BGLU15, Beta-glucosidase 15 in Arabidopsis thaliana

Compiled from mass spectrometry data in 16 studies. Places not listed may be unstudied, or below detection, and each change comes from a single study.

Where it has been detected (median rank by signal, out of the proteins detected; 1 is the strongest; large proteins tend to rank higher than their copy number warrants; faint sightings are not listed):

- cultured cells — rank 530 of 5100 (2 studies, 59 to 1000)
- cell suspension culture — rank 960 of 4800 (1 study)
- seed — rank 1300 of 7800 (1 study)
- root — rank 1400 of 5700 (6 studies, 190 to 2700)
- seedling — rank 3100 of 6000 (4 studies, 690 to 4300)

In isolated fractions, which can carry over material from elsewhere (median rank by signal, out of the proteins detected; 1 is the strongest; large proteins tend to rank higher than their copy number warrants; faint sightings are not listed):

- seed, monosomes — rank 1200 of 6300 (1 study)
- seed, polysomes — rank 1400 of 6400 (1 study)

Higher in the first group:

- phosphate vs phosphate-starved [Arabidopsis thaliana suspension cell cultures]: 1.6x (n=4)
- phosphate vs phosphite [Arabidopsis thaliana suspension cell cultures]: 3.5x (n=4)
- Albugo candida Nc2 infection (10 days) vs uninfected [apoplastic fluid from leaves of Arabidopsis thaliana]: 4.8x (n=3)
- Cvi-0 vs Col-0, imbibed seeds, monosomal fraction [seeds of Arabidopsis thaliana accession Cvi-0 vs seeds of Arabidopsis thaliana accession Col-0]: 3.1x (n=3)
- light-grown vs dark-grown [Arabidopsis thaliana cell suspension cultures]: 1.7x (n=4)

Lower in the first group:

- phosphite vs phosphate-starved [Arabidopsis thaliana suspension cell cultures]: 2.1x (n=4)
- 10 mM KNO3 vs 1 mM KNO3, in Col-0 wild type [roots of 11-day-old Arabidopsis thaliana seedlings]: 1.8x (n=4)
- 10 mM KNO3 vs 1 mM KNO3, in anac mutant [roots of 11-day-old Arabidopsis thaliana seedlings]: 1.8x (n=3)